**Os08g0543600 Os08g0543600 protein, Oryza sativa [Q0J3Z9]**

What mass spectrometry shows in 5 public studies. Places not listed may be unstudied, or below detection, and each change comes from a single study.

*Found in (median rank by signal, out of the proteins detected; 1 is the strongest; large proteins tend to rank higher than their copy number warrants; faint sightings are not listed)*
cultured cells; #610 of 1900 (1 study)
shoot; #1900 of 4300 (1 study)
leaf; #2500 of 7700 (2 studies, 2400 to 2600)
shoot (Oryza sativa with Rhizoctonia solani); #2200 of 4300 (1 study)
seed; #2600 of 6000 (1 study)
seedling; #2800 of 4200 (1 study)